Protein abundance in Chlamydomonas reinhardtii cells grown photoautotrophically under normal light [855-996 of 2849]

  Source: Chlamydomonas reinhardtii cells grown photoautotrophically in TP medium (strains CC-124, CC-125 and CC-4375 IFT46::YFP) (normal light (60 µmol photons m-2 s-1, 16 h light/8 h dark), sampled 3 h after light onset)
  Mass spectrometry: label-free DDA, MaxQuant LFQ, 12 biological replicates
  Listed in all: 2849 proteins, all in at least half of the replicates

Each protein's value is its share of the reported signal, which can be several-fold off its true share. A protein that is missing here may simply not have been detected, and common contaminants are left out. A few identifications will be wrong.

| gene | name | abundance (%) |
| --- | --- | --- |
| TRXO | Thioredoxin o___(1 of 1) PTHR10438:SF275 - THIOREDOXIN O1, MITOCHONDRIAL-RELATED | 0.012 |
| POA3 | 20S proteasome alpha subunit C___(1 of 1) K02728 - 20S proteasome subunit alpha 3 (PSMA4) | 0.012 |
| CHLRE_14g623000v5 | Uncharacterized protein | 0.012 |
| CHLRE_09g417200v5 | (1 of 1) K15030 - translation initiation factor 3 subunit M (EIF3M) | 0.012 |
| LCI16 | Early light-inducible protein___(1 of 6) PTHR14154//PTHR14154:SF5 - UPF0041 BRAIN PROTEIN 44-RELATED // EARLY LIGHT-INDUCED PROTEIN 1, CHLOROPLASTIC-RELATED | 0.012 |
| PFK2 | Phosphofructokinase___(1 of 3) K00850 - 6-phosphofructokinase 1 (pfkA, PFK) | 0.012 |
| CHLRE_13g602350v5 | (1 of 1) K01609 - indole-3-glycerol phosphate synthase (trpC) | 0.012 |
| COPB2 | Beta subunit of COP-I complex___(1 of 1) K17302 - coatomer, subunit beta (COPB2, SEC27) | 0.012 |
| MMP3 | Matrix metalloproteinase___(1 of 37) 3.4.24.38 - Gametolysin / Lysin | 0.012 |
| CHLRE_12g503300v5 | (1 of 1) 4.1.1.21 - Phosphoribosylaminoimidazole carboxylase / AIR carboxylase | 0.012 |
| CHLRE_06g300550v5 | (1 of 14) PF02493 - MORN repeat (MORN) | 0.012 |
| CHLRE_06g261800v5 | Prephenate dehydratase___(1 of 1) 4.2.1.91 - Arogenate dehydratase / Carboxycyclohexadienyl dehydratase | 0.012 |
| GRX2 | Glutaredoxin, CPYC type___(1 of 2) K03676 - glutaredoxin 3 (grxC, GLRX, GLRX2) | 0.012 |
| CHLRE_06g255100v5 | //unknown protein// | 0.012 |
| ACK2 | Acetate kinase___(1 of 2) 2.7.2.1 - Acetate kinase / AK | 0.012 |
| CHLRE_09g391023v5 | (1 of 1) PTHR11668:SF240 - SERINE/THREONINE-PROTEIN PHOSPHATASE 2A CATALYTIC SUBUNIT A | 0.012 |
| GWD2 | alpha-glucan water dikinase___(1 of 5) 2.7.9.4 - Alpha-glucan, water dikinase / Starch-related R1 protein | 0.012 |
| CHLRE_07g326950v5 | (1 of 2) K15437 - aminoacyl tRNA synthase complex-interacting multifunctional protein 1 (AIMP1, ARC1) | 0.012 |
| NUOAF4 | Complex I intermediate-associated CIA30 protein, mitochondrial___(1 of 3) PTHR15020//PTHR15020:SF11 - FLAVIN REDUCTASE-RELATED // UPF0659 PROTEIN YMR090W | 0.012 |
| CHLRE_10g458550v5 | (1 of 1) PTHR33449//PTHR33449:SF1 - FAMILY NOT NAMED // NUCLEOID-ASSOCIATED PROTEIN YBAB | 0.012 |
| CHLRE_13g567800v5 | Protein phosphatase 2A regulatory B subunit___(1 of 1) K11584 - serine/threonine-protein phosphatase 2A regulatory subunit B (PPP2R5) | 0.012 |
| CHLRE_03g176100v5 | (1 of 1) K18732 - SAP domain-containing ribonucleoprotein (SARNP, CIP29, THO1) | 0.012 |
| CDPK9 | Calcium/calmodulin-dependent protein kinase___(1 of 6) PTHR24349:SF23 - MAP KINASE-ACTIVATED PROTEIN KINASE 5 | 0.012 |
| CHLRE_01g001750v5 | peptidylprolyl isomerase | 0.012 |
| EIF3F | Eukaryotic translation initiation factor 3, subunit F___(1 of 1) K03249 - translation initiation factor 3 subunit F (EIF3F) | 0.012 |
| EIF3G | Eukaryotic translation initiation factor 3, subunit G___(1 of 1) K03248 - translation initiation factor 3 subunit G (EIF3G) | 0.012 |
| TSL1 | Leucyl-tRNA synthetase___(1 of 1) PTHR11946:SF7 - LEUCINE--TRNA LIGASE, MITOCHONDRIAL-RELATED | 0.012 |
| CHLRE_12g508150v5 | SNF2-related DNA/RNA helicase___(1 of 1) PTHR10799:SF691 - MYB DOMAIN-CONTAINING PROTEIN-RELATED | 0.012 |
| CCT7 | T-complex protein 1, eta subunit___(1 of 1) K09499 - T-complex protein 1 subunit eta (CCT7) | 0.012 |
| Cre01.g066552.t1.1 | (1 of 6) 3.5.1.52 - Peptide-N(4)-(N-acetyl-beta-glucosaminyl)asparagine amidase / N-oligosaccharide glycopeptidase | 0.012 |
| OTC1 | Ornithine carbamoyltransferase___(1 of 1) 2.1.3.3 - Ornithine carbamoyltransferase / OTCase | 0.012 |
| TOM20 |  | 0.012 |
| CHLRE_13g573150v5 | Purine 5-nucleotidase___(1 of 1) PTHR12103//PTHR12103:SF15 - CYTOSOLIC PURINE 5-NUCLEOTIDASE-RELATED // PROTEIN Y71H10B.1, ISOFORM C | 0.012 |
| SECA1 | Chloroplast-associated SecA protein___(1 of 1) K03070 - preprotein translocase subunit SecA (secA) | 0.012 |
| CHLRE_03g189500v5 | (1 of 3) K03574 - 8-oxo-dGTP diphosphatase | 0.012 |
| FAP354 | Rab-like GTP-Binding Flagellar Associated Protein 354___(1 of 1) K07877 - Ras-related protein Rab-2A (RAB2A) | 0.012 |
| CHLRE_01g017600v5 | Putative quinoprotein___(1 of 11) PF13360 - PQQ-like domain (PQQ_2) | 0.012 |
| CHLRE_02g143567v5 | (1 of 1) PF08560 - Protein of unknown function (DUF1757) (DUF1757) | 0.012 |
| CHLRE_03g194350v5 | //unknown protein// | 0.012 |
| CHLRE_06g278087v5 | (1 of 4) PTHR16222//PTHR16222:SF17 - ADP-RIBOSYLGLYCOHYDROLASE // SUBFAMILY NOT NAMED | 0.012 |
| TSV2 | Valyl-tRNA synthetase___(1 of 1) PTHR11946//PTHR11946:SF5 - ISOLEUCYL, LEUCYL, TYROSYL, VALYL AND METHIONYL-TRNA SYNTHETASES // VALYL-TRNA SYNTHETASE, ISOFORM A | 0.012 |
| NUOP3 | NADH:ubiquinone oxidoreductase 22 kDa subunit | 0.012 |
| CHLRE_10g434200v5 | //unknown protein// | 0.012 |
| CHLRE_03g171100v5 | //unknown protein// | 0.012 |
| ycf78 | Uncharacterized membrane protein ycf78 | 0.012 |
| CHLRE_01g055420v5 | (1 of 1) K04354 - serine/threonine-protein phosphatase 2A regulatory subunit B (PPP2R2) | 0.012 |
| RLI1 | Fe-S ABC transporter___(1 of 1) K06174 - ATP-binding cassette, sub-family E, member 1 (ABCE1) | 0.012 |
| CHLRE_07g325755v5 | (1 of 1) PTHR33606:SF3 - PROTEIN YCII | 0.012 |
| COPG1 | Gamma subunit of COP-I complex___(1 of 1) K17267 - coatomer protein complex, subunit gamma (COPG) | 0.012 |
| CHLRE_11g467755v5 | Extended short-chain dehydrogenase___(1 of 3) PTHR15020//PTHR15020:SF11 - FLAVIN REDUCTASE-RELATED // UPF0659 PROTEIN YMR090W | 0.011 |
| CHLRE_15g635067v5 | (1 of 3) PTHR30570:SF0 - PHOSPHATE-BINDING PROTEIN PSTS | 0.011 |
| CHLRE_06g293582v5 | (1 of 1) PTHR11946//PTHR11946:SF51 - ISOLEUCYL, LEUCYL, TYROSYL, VALYL AND METHIONYL-TRNA SYNTHETASES // LEUCINE--TRNA LIGASE, CYTOPLASMIC | 0.011 |
| ZYS4 | Zygote-specific protein___(1 of 2) PF00397//PF12796 - WW domain (WW) // Ankyrin repeats (3 copies) (Ank_2) | 0.011 |
| FAP179 | Flagellar Associated Protein 179___(1 of 6) K00799 - glutathione S-transferase (GST, gst) | 0.011 |
| NUOB22 | NADH:ubiquinone oxidoreductase 14 kDa subunit___(1 of 1) K03965 - NADH dehydrogenase (ubiquinone) 1 beta subcomplex subunit 9 (NDUFB9) | 0.011 |
| PNO1 | Pyridine nucleotide-disulphide oxidoreductase___(1 of 1) 1.6.3.3 - NADH oxidase (H(2)O(2)-forming) / H(2)O(2)-forming NADH oxidase | 0.011 |
| CHLRE_12g541800v5 | (1 of 2) 3.4.21.26 - Prolyl oligopeptidase / Prolyl endopeptidase | 0.011 |
| HEL1 | DEAD-box RNA helicase___(1 of 1) PTHR24031//PTHR24031:SF274 - RNA HELICASE // SUBFAMILY NOT NAMED | 0.011 |
| CHLRE_11g467350v5 | Acyl-CoA oxidase/dehydrogenase___(1 of 2) PTHR10909:SF317 - ACYL-COENZYME A OXIDASE 2, PEROXISOMAL | 0.011 |
| RPN12 | 26S proteasome regulatory subunit___(1 of 1) K03031 - 26S proteasome regulatory subunit N12 (PSMD8, RPN12) | 0.011 |
| CHLRE_17g741000v5 | (1 of 1) K13249 - translocon-associated protein subunit alpha (SSR1) | 0.011 |
| POA7 | 20S proteasome alpha subunit G___(1 of 1) K02727 - 20S proteasome subunit alpha 7 (PSMA3) | 0.011 |
| PCR1 | Pyrroline-5-carboxylate reductase___(1 of 1) 1.5.1.2 - Pyrroline-5-carboxylate reductase / P5CR | 0.011 |
| CGL56 | Putative rhodanese-like protein___(1 of 1) PTHR34209//PTHR34209:SF1 - FAMILY NOT NAMED // RHODANESE/CELL CYCLE CONTROL PHOSPHATASE SUPERFAMILY PROTEIN | 0.011 |
| CGL30 | Conserved in the Green Lineage___(1 of 2) PTHR31407//PTHR31407:SF18 - FAMILY NOT NAMED // PSBP DOMAIN-CONTAINING PROTEIN 4, CHLOROPLASTIC | 0.011 |
| CHLRE_26g756797v5 | (1 of 1) K02732 - 20S proteasome subunit beta 6 (PSMB1) | 0.011 |
| UGP1 | UDP-glucose pyrophosphorylase___(1 of 1) K00963 - UTP--glucose-1-phosphate uridylyltransferase (UGP2, galU, galF) | 0.011 |
| Ppc1 | Phosphoenolpyruvate carboxylase 1 | 0.011 |
| PDC1 |  | 0.011 |
| CHLRE_08g375550v5 | Methyltransferase type 11 domain-containing protein | 0.011 |
| FAP352 | Flagellar Associated Protein 352___(1 of 1) K08293 - mitogen-activated protein kinase | 0.011 |
| CHLRE_06g251000v5 | //unknown protein// | 0.011 |
| GUN4 | Tetrapyrrole-binding protein, chloroplast precursor___(1 of 1) PTHR34800:SF1 - TETRAPYRROLE-BINDING PROTEIN, CHLOROPLASTIC | 0.011 |
| RAB6 | Small Rab-related GTPase___(1 of 1) K07893 - Ras-related protein Rab-6A (RAB6A) | 0.011 |
| GLYK1 | Glycerate kinase___(1 of 1) 2.7.1.31 - Glycerate 3-kinase | 0.011 |
| CHLRE_17g734900v5 | (1 of 1) 3.4.17.19 - Carboxypeptidase Taq / Carboxypeptidase 1 | 0.011 |
| LMR1 | LysM domain-containing protein | 0.011 |
| CHLRE_06g278125v5 | Uncharacterized protein | 0.011 |
| CHLRE_02g141550v5 | (1 of 1) PTHR23327//PTHR23327:SF12 - RING FINGER PROTEIN 127 // ATP-DEPENDENT PROTEASE LA DOMAIN-CONTAINING PROTEIN | 0.011 |
| CHLRE_03g199647v5 | Eukaryotic translation initiation factor 4A3___(1 of 1) K13025 - ATP-dependent RNA helicase (EIF4A3, FAL1) | 0.011 |
| CHLRE_14g624201v5 | (1 of 1) PTHR10438:SF247 - THIOREDOXIN-LIKE PROTEIN CDSP32, CHLOROPLASTIC | 0.011 |
| SHKG1 | 5-enolpyruvylshikimate-3-phosphate (EPSP) synthase (EC 2.5.1.19)___(1 of 1) 2.5.1.19 - 3-phosphoshikimate 1-carboxyvinyltransferase / EPSP synthase | 0.011 |
| CLPR1 | inactive subunit of chloroplast ClpP complex___(1 of 2) PTHR10381//PTHR10381:SF18 - ATP-DEPENDENT CLP PROTEASE PROTEOLYTIC SUBUNIT // SUBFAMILY NOT NAMED | 0.011 |
| FAP186 | Flagellar Associated Protein 186___(1 of 3) PTHR15629 - SH3YL1 PROTEIN | 0.011 |
| IPB1 | Importin beta___(1 of 1) K14293 - importin subunit beta-1 (KPNB1) | 0.011 |
| CDJ1 | Chloroplast DnaJ-like protein___(1 of 1) PTHR24078:SF315 - MOLECULAR CHAPERONE DNAJ | 0.011 |
| CLPP5 |  | 0.011 |
| FAD6 | Omega-6-fatty acid desaturase, chloroplast isoform___(1 of 1) K10255 - omega-6 fatty acid desaturase (delta-12 desaturase) (FAD6, desA) | 0.011 |
| TOC75 |  | 0.011 |
| FTSH4 | FtsH-like ATPase/metalloprotease___(1 of 1) K08955 - ATP-dependent metalloprotease | 0.011 |
| CHLRE_09g394547v5 | (1 of 4) 2.4.1.19 - Cyclomaltodextrin glucanotransferase / Cyclodextrin glycosyltransferase | 0.011 |
| CHLRE_16g672300v5 | High mobility group protein___(1 of 1) PTHR13711//PTHR13711:SF182 - SWI/SNF-RELATED CHROMATIN BINDING PROTEIN // SUBFAMILY NOT NAMED | 0.011 |
| CHLRE_12g551900v5 | Uncharacterized protein | 0.011 |
| CHLRE_03g146527v5 | glutamate-5-semialdehyde dehydrogenase | 0.011 |
| FUM1 | Fumarate hydratase___(1 of 1) 5.3.2.2 - Oxaloacetate tautomerase / Oxaloacetate keto--enol tautomerase | 0.011 |
| CHLRE_10g447100v5 | (1 of 2) K15414 - complement component 1 Q subcomponent-binding protein, mitochondrial (C1QBP) | 0.011 |
| CHLRE_12g533100v5 | (1 of 2) PF07452 - CHRD domain (CHRD) | 0.011 |
| KAS2 | 3-ketoacyl-ACP-synthase___(1 of 1) 2.3.1.179 - Beta-ketoacyl-[acyl-carrier-protein] synthase II / KASII | 0.011 |
| CCT1 | T-complex protein 1, alpha subunit___(1 of 1) K09493 - T-complex protein 1 subunit alpha (CCT1, TCP1) | 0.011 |
| CHLRE_17g734548v5 | Pyruvate phosphate dikinase___(1 of 1) 2.7.11.32//2.7.9.1 | 0.011 |
| CHLRE_13g585000v5 | //unknown protein// | 0.011 |
| NUOP5 | NADH:ubiquinone oxidoreductase 16 kDa subunit | 0.011 |
| CHLRE_11g467400v5 | //unknown protein// | 0.011 |
| CHLRE_17g742200v5 | (1 of 1) PTHR22870//PTHR22870:SF220 - REGULATOR OF CHROMOSOME CONDENSATION // RCC1 AND BTB DOMAIN-CONTAINING PROTEIN 2 | 0.011 |
| CLPR6 | inactive subunit of chloroplast ClpP complex___(1 of 3) PTHR10381//PTHR10381:SF24 - ATP-DEPENDENT CLP PROTEASE PROTEOLYTIC SUBUNIT // SUBFAMILY NOT NAMED | 0.011 |
| TSM1 |  | 0.011 |
| RPN11 | 26S proteasome regulatory subunit___(1 of 1) K03030 - 26S proteasome regulatory subunit N11 (PSMD14, RPN11, POH1) | 0.011 |
| FKB20 | peptidyl-prolyl cis-trans isomerase, FKBP-type___(1 of 1) PTHR10516:SF178 - PEPTIDYL-PROLYL CIS-TRANS ISOMERASE FKBP20-2, CHLOROPLASTIC | 0.011 |
| CHLRE_17g722750v5 | //unknown protein// | 0.011 |
| CHLRE_01g042200v5 | //unknown protein// | 0.011 |
| CHLRE_16g653350v5 | (1 of 1) 3.5.1.108 - UDP-3-O-acyl-N-acetylglucosamine deacetylase / UDP-3-O-acyl-GlcNAc deacetylase | 0.011 |
| POA4 | 20S proteasome alpha subunit D___(1 of 1) K02731 - 20S proteasome subunit alpha 4 (PSMA7) | 0.011 |
| CCT4 | T-complex protein 1, delta subunit___(1 of 1) K09496 - T-complex protein 1 subunit delta (CCT4) | 0.011 |
| FAP191 | Flagellar Associated Protein191___(1 of 4) K03809 - NAD(P)H dehydrogenase (quinone) (wrbA) | 0.011 |
| CCT3 | T-complex protein 1, gamma subunit___(1 of 1) K09495 - T-complex protein 1 subunit gamma (CCT3, TRIC5) | 0.011 |
| YPTC5 | GTP-binding protein YPTC5 | 0.011 |
| ANS1 | Anthranilate synthase, alpha subunit___(1 of 1) 2.1.1.148//4.1.3.27 | 0.011 |
| DEG11 | Deg protease___(1 of 3) PTHR22939:SF81 - PROTEASE DO-LIKE 1, CHLOROPLASTIC | 0.011 |
| CHLRE_18g748297v5 | //unknown protein// | 0.011 |
| PIN4 | Peptidyl-prolyl cis-trans isomerase, parvulin-type___(1 of 1) K09578 - peptidyl-prolyl cis-trans isomerase NIMA-interacting 1 (PIN1) | 0.011 |
| CHLRE_19g750847v5 | (1 of 1) PTHR10264//PTHR10264:SF27 - BAND 7 PROTEIN-RELATED // STOMATIN-LIKE PROTEIN 2, MITOCHONDRIAL | 0.011 |
| CHLRE_12g560300v5 | (1 of 1) PTHR24012:SF318 - RNA-BINDING (RRM/RBD/RNP MOTIFS) FAMILY PROTEIN | 0.011 |
| CHLRE_01g007700v5 | (1 of 1) 3.4.11.1//3.4.11.5 - Leucyl aminopeptidase / Peptidase S // Prolyl aminopeptidase / Proline iminopeptidase | 0.011 |
| TSF1 | Phenylalanyl-tRNA synthetase___(1 of 1) K01890 - phenylalanyl-tRNA synthetase beta chain (FARSB, pheT) | 0.011 |
| CHLRE_13g562150v5 | (1 of 1) PTHR23305:SF12 - GTP-BINDING PROTEIN-RELATED | 0.011 |
| POA1 | 20S proteasome alpha subunit A___(1 of 1) K02730 - 20S proteasome subunit alpha 1 (PSMA6) | 0.01 |
| CHLRE_04g213250v5 | (1 of 4) 3.4.11.14 - Cytosol alanyl aminopeptidase / Soluble alanyl aminopeptidase | 0.01 |
| CHLRE_05g233303v5 | (1 of 1) K11718 - UDP-glucose:glycoprotein glucosyltransferase (HUGT) | 0.01 |
| PYK2 | Pyruvate kinase___(1 of 3) PTHR11817:SF4 - PYRUVATE KINASE | 0.01 |
| GPD3 | Glycerol-3-phosphate dehydrogenase/dihydroxyacetone-3-phosphate reductase___(1 of 3) K00006 - glycerol-3-phosphate dehydrogenase (NAD+) (GPD1) | 0.01 |
| PRX5 | Peroxiredoxin, type II___(1 of 2) PTHR10430//PTHR10430:SF16 - PEROXIREDOXIN // PEROXIREDOXIN-5, MITOCHONDRIAL | 0.01 |
| CHLRE_10g461900v5 | Aldo/keto reductase___(1 of 2) PTHR11732:SF255 - ARYL-ALCOHOL DEHYDROGENASE YPL088W-RELATED | 0.01 |
| CHLRE_16g687182v5 | //unknown protein// | 0.01 |
| RPL37A | Cytosolic 80S ribosomal protein L37a___(1 of 1) K02921 - large subunit ribosomal protein L37Ae (RP-L37Ae, RPL37A) | 0.01 |
| CHLRE_06g278211v5 | //unknown protein// | 0.01 |
| THIC | Hydroxymethylpyrimidine phosphate synthase___(1 of 1) 4.1.99.17 - Phosphomethylpyrimidine synthase | 0.01 |
| CAG3 | Gamma carbonic anhydrase___(1 of 1) PTHR13061:SF11 - GAMMA CARBONIC ANHYDRASE 1, MITOCHONDRIAL-RELATED | 0.01 |
| CHLRE_11g467550v5 | Dihydroorotase/amidohydrolase___(1 of 1) 3.5.2.3 - Dihydroorotase / DHOase | 0.01 |
| NTRC1 | NADPH-dependent thioredoxin reductase___(1 of 1) PTHR22912:SF48 - NADPH-DEPENDENT THIOREDOXIN REDUCTASE 3 | 0.01 |
| CHLRE_12g517100v5 | (1 of 2) 5.5.1.6 - Chalcone isomerase / Chalcone--flavanone isomerase | 0.01 |
| ATPVD1 | Vacuolar ATP synthase subunit D___(1 of 1) K02146 - V-type H+-transporting ATPase subunit d (ATPeV0D, ATP6D) | 0.01 |
| COPE1 | Epsilon subunit of COP-I complex___(1 of 1) K17268 - coatomer protein complex, subunit epsilon (COPE) | 0.01 |